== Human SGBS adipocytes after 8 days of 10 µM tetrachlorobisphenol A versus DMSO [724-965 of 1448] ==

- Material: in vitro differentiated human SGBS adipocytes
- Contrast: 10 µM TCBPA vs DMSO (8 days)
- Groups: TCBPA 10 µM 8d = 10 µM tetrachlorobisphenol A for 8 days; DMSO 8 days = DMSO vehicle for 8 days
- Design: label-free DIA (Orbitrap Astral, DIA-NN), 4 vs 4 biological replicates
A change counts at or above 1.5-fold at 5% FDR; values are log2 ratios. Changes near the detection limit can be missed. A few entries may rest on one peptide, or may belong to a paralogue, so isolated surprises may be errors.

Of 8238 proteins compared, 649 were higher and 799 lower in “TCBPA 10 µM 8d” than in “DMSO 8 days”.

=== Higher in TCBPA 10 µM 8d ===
RHEB (GTP-binding protein Rheb): +0.8; TDP2 (Tyrosyl-DNA phosphodiesterase 2): +0.8; TEAD3 (Transcriptional enhancer factor TEF-5): +0.8; SLC7A1 (High affinity cationic amino acid transporter 1): +0.8; ARL6IP1 (ADP-ribosylation factor-like protein 6-interacting protein 1): +0.8; CNIH4 (Protein cornichon homolog 4): +0.8; PAFAH1B3 (Platelet-activating factor acetylhydrolase IB subunit alpha1): +0.8; ITGB3 (Integrin beta-3): +0.8; NCBP2AS2 (Protein NCBP2AS2): +0.8; AGGF1 (Angiogenic factor with G patch and FHA domains 1): +0.8; YIF1A (Protein YIF1A): +0.8; GOLT1B (Vesicle transport protein GOT1B): +0.8; DGKQ (Diacylglycerol kinase theta): +0.8; GARS1 (Glycine--tRNA ligase): +0.8.
MFAP2 (Microfibrillar-associated protein 2): +0.8; KCTD7 (BTB/POZ domain-containing protein KCTD7): +0.8; FECH (Ferrochelatase, mitochondrial): +0.8; VEPH1 (Ventricular zone-expressed PH domain-containing protein homolog 1): +0.8; OTUD1 (OTU domain-containing protein 1): +0.8; SART3 (Spliceosome associated factor 3, U4/U6 recycling protein): +0.8; SEC61B (Protein transport protein Sec61 subunit beta): +0.8; DLC1 (Rho GTPase-activating protein 7): +0.8; PIP4P1 (Type 1 phosphatidylinositol 4,5-bisphosphate 4-phosphatase): +0.8; RIDA (2-iminobutanoate/2-iminopropanoate deaminase): +0.8; SLC25A28 (Mitoferrin-2): +0.8; CHPF (Chondroitin sulfate synthase 2): +0.8; FCGRT (IgG receptor FcRn large subunit p51): +0.8; SGMS1 (Phosphatidylcholine:ceramide cholinephosphotransferase 1): +0.8.
WSB2 (WD repeat and SOCS box-containing protein 2): +0.8; DNAJC19 (Mitochondrial import inner membrane translocase subunit TIM14): +0.8; DCUN1D5 (DCN1-like protein 5): +0.8; CYP2U1 (Cytochrome P450 2U1): +0.8; SPRYD7 (SPRY domain-containing protein 7): +0.8; CUL9 (Cullin-9): +0.8; NAT14 (Probable N-acetyltransferase 14): +0.8; TSPAN3 (Tetraspanin-3): +0.8; ETFRF1 (Electron transfer flavoprotein regulatory factor 1): +0.8; OSBPL3 (Oxysterol-binding protein-related protein 3): +0.8; PYCR1 (Pyrroline-5-carboxylate reductase 1, mitochondrial): +0.8; WDR54 (WD repeat-containing protein 54): +0.8; FKRP (Ribitol 5-phosphate transferase FKRP): +0.8; PIP4P2 (Type 2 phosphatidylinositol 4,5-bisphosphate 4-phosphatase): +0.8.
PRKD2 (Serine/threonine-protein kinase D2): +0.8; HSPA5 (Endoplasmic reticulum chaperone BiP): +0.8; MAP1LC3A (Microtubule-associated protein 1 light chain 3 alpha): +0.8; PNPLA7 (Patatin-like phospholipase domain-containing protein 7): +0.8; TACC1 (Transforming acidic coiled-coil-containing protein 1): +0.8; IER3IP1 (Immediate early response 3-interacting protein 1): +0.8; NAB1 (NGFI-A-binding protein 1): +0.8; UBXN7 (UBX domain-containing protein 7): +0.8; RHBDD1 (Rhomboid-related protein 4): +0.8; TOR1AIP1 (Torsin-1A-interacting protein 1): +0.8; TRMT10A (tRNA methyltransferase 10 homolog A): +0.8; CLCN5 (H(+)/Cl(-) exchange transporter 5): +0.8; BSCL2 (Seipin): +0.8; ATP5IF1 (ATPase inhibitor, mitochondrial): +0.8.
CASP4 (Caspase-4): +0.8; TUT4 (Terminal uridylyltransferase 4): +0.8; MTFMT (Methionyl-tRNA formyltransferase, mitochondrial): +0.8; MBNL2 (Muscleblind-like protein 2): +0.8; LSM8 (U6 snRNA-associated Sm-like protein LSm8): +0.8; PIK3CA (Phosphatidylinositol 4,5-bisphosphate 3-kinase catalytic subunit alpha isoform): +0.8; C6orf89 (Bombesin receptor-activated protein C6orf89): +0.8; OASL (2'-5'-oligoadenylate synthase-like protein): +0.8; LSM3 (U6 snRNA-associated Sm-like protein LSm3): +0.7; RBP1 (Retinol-binding protein 1): +0.7; SFT2D3 (Vesicle transport protein SFT2C): +0.7; BOLA3 (BolA-like protein 3): +0.7; LITAF (Lipopolysaccharide-induced tumor necrosis factor-alpha factor): +0.7; CALHM2 (Calcium homeostasis modulator protein 2): +0.7.
TOMM7 (Mitochondrial import receptor subunit TOM7 homolog): +0.7; PARP9 (Protein mono-ADP-ribosyltransferase PARP9): +0.7; ATG3 (Ubiquitin-like-conjugating enzyme ATG3): +0.7; CBLB (E3 ubiquitin-protein ligase CBL-B): +0.7; GEMIN8 (Gem-associated protein 8): +0.7; KRT8 (Keratin, type II cytoskeletal 8): +0.7; PSMB10 (Proteasome subunit beta type-10): +0.7; SMARCD3 (SWI/SNF-related matrix-associated actin-dependent regulator of chromatin subfamily D member 3): +0.7; SMIM20 (Small integral membrane protein 20): +0.7; CDR2 (Cerebellar degeneration-related protein 2): +0.7; PARL (Presenilin-associated rhomboid-like protein, mitochondrial): +0.7; B4GALT5 (Beta-1,4-galactosyltransferase 5): +0.7; DDX60 (Probable ATP-dependent RNA helicase DDX60): +0.7; WNT5A (Protein Wnt-5a): +0.7.
BCAT1 (Branched-chain-amino-acid aminotransferase, cytosolic): +0.7; ACADVL (Very long-chain specific acyl-CoA dehydrogenase, mitochondrial): +0.7; EIF2AK3 (Eukaryotic translation initiation factor 2-alpha kinase 3): +0.7; PTPMT1 (Phosphatidylglycerophosphatase and protein-tyrosine phosphatase 1): +0.7; PCDH7 (Protocadherin-7): +0.7; SERPINB8 (Serpin B8): +0.7; PLTP (Phospholipid transfer protein): +0.7; PPIP5K1 (Inositol hexakisphosphate and diphosphoinositol-pentakisphosphate kinase 1): +0.7; MTCL2 (Microtubule cross-linking factor 2): +0.7; TMEM167A (Protein kish-A): +0.7; SYNJ2 (Synaptojanin-2): +0.7; STAT1 (Signal transducer and activator of transcription 1-alpha/beta): +0.7; C11orf98 (Uncharacterized protein C11orf98): +0.7; LOXL4 (Lysyl oxidase homolog 4): +0.7.
PGRMC1 (Membrane-associated progesterone receptor component 1): +0.7; KRR1 (KRR1 small subunit processome component homolog): +0.7; IMMP2L (Mitochondrial inner membrane protease subunit 2): +0.7; ITGA7 (Integrin alpha-7): +0.7; PORCN (Protein-serine O-palmitoleoyltransferase porcupine): +0.7; AP3M2 (AP-3 complex subunit mu-2): +0.7; HAX1 (HCLS1-associated protein X-1): +0.7; LSM6 (U6 snRNA-associated Sm-like protein LSm6): +0.7; CHSY3 (Chondroitin sulfate synthase 3): +0.7; OLAH (S-acyl fatty acid synthase thioesterase, medium chain): +0.7; SLC46A1 (Proton-coupled folate transporter): +0.7; ASB6 (Ankyrin repeat and SOCS box protein 6): +0.7; PLCB1 (1-phosphatidylinositol 4,5-bisphosphate phosphodiesterase beta-1): +0.7; STING1 (Stimulator of interferon genes protein): +0.7.
FBN2 (Fibrillin-2): +0.7; DERL1 (Derlin-1): +0.7; TNFRSF10D (Tumor necrosis factor receptor superfamily member 10D): +0.7; FEM1B (Protein fem-1 homolog B): +0.7; FAM110B (Protein FAM110B): +0.7; PPIB (Peptidyl-prolyl cis-trans isomerase B): +0.7; GRB10 (Growth factor receptor-bound protein 10): +0.7; ISCU (Iron-sulfur cluster assembly enzyme ISCU): +0.7; LONP1 (Lon protease homolog, mitochondrial): +0.7.

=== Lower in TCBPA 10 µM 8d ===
PANK2 (Pantothenate kinase 2, mitochondrial): -0.9; XPA (DNA repair protein complementing XP-A cells): -0.9; NOL12 (Nucleolar protein 12): -0.9; IQSEC2 (IQ motif and SEC7 domain-containing protein 2): -0.9; RNF10 (E3 ubiquitin-protein ligase RNF10): -0.9; AFAP1L1 (Actin filament-associated protein 1-like 1): -0.9; ABCA8 (ABC-type organic anion transporter ABCA8): -0.9; EOGT (EGF domain-specific O-linked N-acetylglucosamine transferase): -0.9; SYNPO (Synaptopodin): -0.9; CINP (Cyclin-dependent kinase 2-interacting protein): -0.9; PEG10 (Retrotransposon-derived protein PEG10): -0.9; EPHX2 (Bifunctional epoxide hydrolase 2): -0.9.
NDRG3 (Protein NDRG3): -0.9; FASTKD1 (FAST kinase domain-containing protein 1, mitochondrial): -0.9; P2RX6 (P2X purinoceptor 6): -0.9; PTBP2 (Polypyrimidine tract-binding protein 2): -0.9; PLA2G6 (85/88 kDa calcium-independent phospholipase A2): -0.9; TNS2 (Tensin-2): -0.9; CMC1 (COX assembly mitochondrial protein homolog): -0.9; EFS (Embryonal Fyn-associated substrate): -0.9; ABCD1 (ATP-binding cassette sub-family D member 1): -0.9; PIGB (GPI alpha-1,2-mannosyltransferase 3): -0.9; MCM4 (DNA replication licensing factor MCM4): -0.9; GCHFR (GTP cyclohydrolase 1 feedback regulatory protein): -0.9.
GHITM (Growth hormone-inducible transmembrane protein): -0.9; PLA2G4A (Cytosolic phospholipase A2): -0.9; MYMX (Protein myomixer): -0.9; EPB41L1 (Band 4.1-like protein 1): -0.9; NRDC (Nardilysin): -0.9; RNF126 (E3 ubiquitin-protein ligase RNF126): -0.9; MMP15 (Matrix metalloproteinase-15): -0.9; GTF2I (General transcription factor II-I): -0.9; DSE (Dermatan-sulfate epimerase): -0.9; SPTLC1 (Serine palmitoyltransferase 1): -0.9; CCDC127 (Coiled-coil domain-containing protein 127): -0.9; ATF7 (Cyclic AMP-dependent transcription factor ATF-7): -0.9.
CD248 (Endosialin): -0.9; TNFAIP1 (BTB/POZ domain-containing adapter for CUL3-mediated RhoA degradation protein 2): -0.9; HNMT (Histamine N-methyltransferase): -0.9; ADIPOR1 (Adiponectin receptor protein 1): -0.9; JPT1 (Jupiter microtubule associated homolog 1): -0.9; MOCS1 (Molybdenum cofactor biosynthesis protein 1): -0.9; ELAPOR2 (Endosome/lysosome-associated apoptosis and autophagy regulator family member 2): -0.9; PDE8A (High affinity cAMP-specific and IBMX-insensitive 3',5'-cyclic phosphodiesterase 8A): -0.9; PRPF40B (Pre-mRNA-processing factor 40 homolog B): -0.9; HFE (Hereditary hemochromatosis protein): -0.9; COLGALT1 (Procollagen galactosyltransferase 1): -0.9; PHKB (Phosphorylase b kinase regulatory subunit beta): -0.9.
MAST3 (Microtubule-associated serine/threonine-protein kinase 3): -0.9; TIA1 (Cytotoxic granule associated RNA binding protein TIA1): -0.9; ARL6 (ADP-ribosylation factor-like protein 6): -0.9; LRSAM1 (E3 ubiquitin-protein ligase LRSAM1): -0.9; NMNAT1 (Nicotinamide/nicotinic acid mononucleotide adenylyltransferase 1): -0.9; AS3MT (Arsenite methyltransferase): -0.9; PHLDB3 (Pleckstrin homology-like domain family B member 3): -0.9; MSL1 (Male-specific lethal 1 homolog): -0.9; MTRF1 (Peptide chain release factor 1, mitochondrial): -0.9; KIAA0513 (Uncharacterized protein KIAA0513): -0.9; LPIN3 (Phosphatidate phosphatase LPIN3): -0.9; CMKLR1 (Chemerin-like receptor 1): -0.9.
SLC35C2 (Solute carrier family 35 member C2): -0.9; DAB2IP (Disabled homolog 2-interacting protein): -0.9; NCOR2 (Nuclear receptor corepressor 2): -0.9; TERF1 (Telomeric repeat-binding factor 1): -0.9; RXRA (Retinoic acid receptor RXR-alpha): -0.9; NIPAL3 (NIPA-like protein 3): -0.9; KLC3 (Kinesin light chain 3): -0.9; LDB1 (LIM domain-binding protein 1): -0.9; ANKRD54 (Ankyrin repeat domain-containing protein 54): -0.9; HSP90AB4P (Putative heat shock protein HSP 90-beta 4): -0.9; FPGS (Folylpolyglutamate synthase, mitochondrial): -0.9; JADE2 (E3 ubiquitin-protein ligase Jade-2): -0.9.
CAMKMT (Calmodulin-lysine N-methyltransferase): -0.9; COL5A2 (Collagen alpha-2(V) chain): -0.9; SESN1 (Sestrin-1): -0.9; RCC1L (RCC1-like G exchanging factor-like protein): -0.9; SELENBP1 (Methanethiol oxidase): -0.9; ALG8 (Dolichyl pyrophosphate Glc1Man9GlcNAc2 alpha-1,3-glucosyltransferase): -0.8; PCBP3 (Poly(rC)-binding protein 3): -0.8; PMM1 (Phosphomannomutase 1): -0.8; PLOD1 (Procollagen-lysine,2-oxoglutarate 5-dioxygenase 1): -0.8; ZDHHC8 (Palmitoyltransferase ZDHHC8): -0.8; SORD (Sorbitol dehydrogenase): -0.8; CST3 (Cystatin-C): -0.8.
CYP27A1 (Sterol 26-hydroxylase, mitochondrial): -0.8; MSMO1 (Methylsterol monooxygenase 1): -0.8; PCOLCE2 (Procollagen C-endopeptidase enhancer 2): -0.8; PFKFB3 (6-phosphofructo-2-kinase/fructose-2,6-bisphosphatase 3): -0.8; TNS1 (Tensin-1): -0.8; ZHX1 (Zinc fingers and homeoboxes protein 1): -0.8; CIAPIN1 (Anamorsin): -0.8; ABCA6 (ATP-binding cassette sub-family A member 6): -0.8; CARHSP1 (Calcium-regulated heat-stable protein 1): -0.8; MR1 (Major histocompatibility complex class I-related protein 1): -0.8; CAMP (Cathelicidin antimicrobial peptide): -0.8; MNAT1 (CDK-activating kinase assembly factor MAT1): -0.8.
OPA3 (Optic atrophy 3 protein): -0.8; OSBPL11 (Oxysterol-binding protein-related protein 11): -0.8; ATG9A (Autophagy-related protein 9A): -0.8; NAT1 (Arylamine N-acetyltransferase 1): -0.8; ULBP3 (UL16-binding protein 3): -0.8; FBLN2 (Fibulin-2): -0.8; ELAC2 (Zinc phosphodiesterase ELAC protein 2): -0.8; UTRN (Utrophin): -0.8; ITPK1 (Inositol-tetrakisphosphate 1-kinase): -0.8; RFX5 (DNA-binding protein RFX5): -0.8; PRKAB2 (5'-AMP-activated protein kinase subunit beta-2): -0.8; DRAM2 (DNA damage-regulated autophagy modulator protein 2): -0.8.
DPY19L3 (Protein C-mannosyl-transferase DPY19L3): -0.8; ZMYM3 (Zinc finger MYM-type protein 3): -0.8; AMOTL2 (Angiomotin-like protein 2): -0.8; SLC16A2 (Monocarboxylate transporter 8): -0.8; LTBR (Tumor necrosis factor receptor superfamily member 3): -0.8; DNAJB11 (DnaJ homolog subfamily B member 11): -0.8; MFSD10 (Major facilitator superfamily domain-containing protein 10): -0.8; PSEN2 (Presenilin-2): -0.8; MAOB (Amine oxidase [flavin-containing] B): -0.8; SNCG (Gamma-synuclein): -0.8; TMX2 (Thioredoxin-related transmembrane protein 2): -0.8; LGMN (Legumain): -0.8.
PTGDS (Prostaglandin-H2 D-isomerase): -0.8.